## Ankrd28 – Ankyrin repeat domain 28 in Rattus norvegicus

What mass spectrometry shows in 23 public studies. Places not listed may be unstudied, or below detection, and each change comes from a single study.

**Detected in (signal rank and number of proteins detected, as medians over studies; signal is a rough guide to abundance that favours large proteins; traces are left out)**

  cultured neuronal cells [#1700 of 6300 (1 study)]
  bone marrow mesenchymal stromal cells [#2100 of 7300 (1 study)]
  PC12 cells [#1700 of 3900 (1 study)]
  testis [#1800 of 4400 (2 studies, 1600 to 2000)]
  INS-1E cells [#3400 of 10000 (1 study)]
  nucleus accumbens [#2900 of 5900 (2 studies, 2500 to 3300)]
  left atrium [#2900 of 5600 (1 study)]
  thymus [#2600 of 3800 (1 study)]
  neurointermediate lobe of pituitary [#3500 of 7400 (2 studies, 2300 to 4800)]
  hippocampus [#3700 of 8000 (3 studies, 2900 to 3700)]
  cortical neurons [#2900 of 4700 (1 study)]
  right atrium [#3200 of 5700 (1 study)]
  frontal cortex [#3500 of 6700 (1 study)]
  medial prefrontal cortex [#2900 of 4500 (1 study)]
  left ventricle [#3200 of 5400 (1 study)]
  kidney [#3500 of 6200 (2 studies, 3400 to 3500)]
  right ventricle [#3300 of 5300 (1 study)]
  cardiomyocytes [#3300 of 5500 (1 study)]
  liver [#3400 of 5600 (2 studies, 2800 to 4000)]
  INS-1 cells [#3300 of 5000 (1 study)]
  lung [#4200 of 7600 (2 studies, 3500 to 4900)]
  heart primordium [#5000 of 7200 (1 study)]

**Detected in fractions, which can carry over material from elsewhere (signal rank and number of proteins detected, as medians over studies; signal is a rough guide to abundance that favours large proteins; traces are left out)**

  INS-1E cells, cytoplasm [#1700 of 6800 (1 study)]

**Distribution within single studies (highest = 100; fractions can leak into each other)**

  testis 100, skeletal muscle 36, lung 36, kidney 36
  fractions of INS-1E cells: cytoplasm 100, whole 39, nucleus 14, membranes 6

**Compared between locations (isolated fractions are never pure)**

  Rattus norvegicus INS-1E cells; cytoplasm vs total lysate: 2x higher (n=3)
  Rattus norvegicus INS-1E cells; membrane fraction vs total lysate: 7.9x lower (n=3)
  Rattus norvegicus INS-1E cells; nucleus vs total lysate: 2.9x lower (n=3)
  Rattus norvegicus; testis vs kidney: 2.9x higher (n=4)